**Rattus norvegicus Ubxn6 (UBX domain protein 6)**

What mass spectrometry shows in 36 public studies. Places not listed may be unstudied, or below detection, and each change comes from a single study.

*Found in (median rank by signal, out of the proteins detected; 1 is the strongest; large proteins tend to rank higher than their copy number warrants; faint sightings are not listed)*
spinal cord [no. 1200 of 6700 (2 studies, 420 to 2100)]
spermatids [no. 1400 of 4200 (1 study)]
neurointermediate lobe of pituitary [no. 2200 of 7400 (2 studies, 2000 to 2400)]
frontal cortex [no. 2000 of 5800 (2 studies, 1200 to 2700)]
testis [no. 1700 of 4400 (2 studies, 1500 to 2000)]
brain [no. 1900 of 3900 (3 studies, 1800 to 3000)]
spermatocytes [no. 2100 of 4300 (1 study)]
nucleus accumbens [no. 2500 of 5900 (2 studies)]
medial amygdala [no. 2300 of 4500 (1 study)]
cerebellum molecular layer [no. 2500 of 5100 (1 study)]
cerebellar white matter [no. 2400 of 4900 (1 study)]
neocortex [no. 2200 of 3300 (1 study)]
hippocampus [no. 2700 of 5200 (6 studies, 1800 to 3600)]
cortical neurons [no. 2600 of 4700 (1 study)]
glomerulus [no. 3000 of 6200 (1 study)]
right ventricle [no. 2900 of 5300 (1 study)]
left ventricle [no. 3000 of 5400 (1 study)]
heart left ventricle [no. 2600 of 3900 (1 study)]
heart [no. 3200 of 5400 (4 studies, 2400 to 3800)]
trigeminal ganglion [no. 3000 of 4800 (1 study)]
left atrium [no. 3300 of 5600 (1 study)]
cardiomyocytes [no. 3300 of 5500 (1 study)]
cultured neuronal cells [no. 3600 of 6300 (1 study)]
right atrium [no. 3600 of 5700 (1 study)]
kidney [no. 4300 of 7600 (2 studies, 4200 to 4400)]
INS-1E cells [no. 4900 of 10000 (1 study)]
kidney tubules [no. 3900 of 5900 (1 study)]

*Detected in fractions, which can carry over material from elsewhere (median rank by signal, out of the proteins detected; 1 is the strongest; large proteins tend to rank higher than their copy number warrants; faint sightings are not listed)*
frontal cortex, synaptosomes [no. 1200 of 6700 (1 study)]

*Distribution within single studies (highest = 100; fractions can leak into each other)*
testis 100, lung 21, kidney 16, skeletal muscle 16
fractions of INS-1E cells: nucleus 100, cytoplasm 72, whole 41, membranes 27

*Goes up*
membrane-enriched fraction of rat L6 myoblast cell line differentiated into myotubes; 7-day myotubes vs undifferentiated myoblasts: 1.5-fold (n=3)

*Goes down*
right cerebral cortex of adult rats; MCAO with 14 days reperfusion vs sham: 1.5-fold (n=4)

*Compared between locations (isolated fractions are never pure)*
Rattus norvegicus INS-1E cells; membrane fraction vs total lysate: 1.9-fold lower (n=3)
Rattus norvegicus INS-1E cells; nucleus vs total lysate: 2.2-fold higher (n=3)
Rattus norvegicus; testis vs kidney: 6-fold higher (n=4)